Bordetella pertussis BP0233 – GntR family transcriptional regulator

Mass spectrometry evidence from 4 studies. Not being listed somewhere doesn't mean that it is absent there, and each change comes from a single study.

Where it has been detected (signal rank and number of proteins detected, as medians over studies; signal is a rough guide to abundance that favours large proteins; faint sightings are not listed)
  cultured cells: rank 820 of 1500 (3 studies, 440 to 1400)

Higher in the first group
  Bordetella pertussis Tohama I cultured in Steiner-Scholte medium | iron-depleted vs iron-replete medium, wild type | quantified only in WT iron-depleted (n=4)

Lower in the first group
  Bordetella pertussis Tohama I cultured in Steiner-Scholte medium | hfq deletion vs wild type, both in iron-depleted medium | quantified only in WT iron-depleted (n=4)